## 12-Hydroxydodecanoic acid

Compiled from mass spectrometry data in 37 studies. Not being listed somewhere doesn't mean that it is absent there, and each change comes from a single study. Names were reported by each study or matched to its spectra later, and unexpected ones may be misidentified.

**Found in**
- blood serum (Homo sapiens) — 4 studies
- blood plasma (Homo sapiens) — 3 studies
- liver (Mus musculus) — 3 studies
- feces (Homo sapiens) — 2 studies
- blood plasma (Capra hircus) — 1 study
- milk (Capra hircus) — 1 study
- larva (Danio rerio) — 1 study
- fruit (Eriobotrya japonica) — 1 study
- pancreas (Homo sapiens) — 1 study
- keratinocytes (Homo sapiens) — 1 study
- sputum (Homo sapiens) — 1 study
- pluripotent stem cells (Homo sapiens) — 1 study
- cord blood plasma (Homo sapiens) — 1 study
- saliva (Homo sapiens) — 1 study
- fibroblasts (Homo sapiens) — 1 study
- urine (Homo sapiens) — 1 study
- blood (Homo sapiens) — 1 study
- U2OS cells (Homo sapiens) — 1 study
- liver (Macaca fascicularis) — 1 study
- hepatic portal vein serum (Macaca fascicularis) — 1 study
- kidney cortex (Mus musculus) — 1 study
- CD8+ T cells (Mus musculus) — 1 study
- skeletal muscle (Mus musculus) — 1 study
- soft tissue sarcoma (Mus musculus) — 1 study
- cerebrospinal fluid (Mus musculus) — 1 study
- blood serum (Mus musculus) — 1 study
- heart (Mus musculus) — 1 study
- kidney (Mus musculus) — 1 study
- small intestine (Mus musculus) — 1 study
- colon (Mus musculus) — 1 study
- lung (Rattus norvegicus) — 1 study

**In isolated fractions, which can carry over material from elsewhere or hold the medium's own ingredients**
- egg, polar extract (Apis mellifera) — 1 study

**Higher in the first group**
- AP20187 24 h vs vehicle, wild-type ATF4 — human U2OS osteosarcoma cells with AP20187-dimerizable PERK — 1.9-fold (n=3)
- AP20187 24 h vs vehicle, ATF4 knockout — human U2OS osteosarcoma cells with AP20187-dimerizable PERK — 2.7-fold (n=3)
- last week before death vs more than 12 weeks before death — urine of patients with lung cancer — 2-fold (n=26)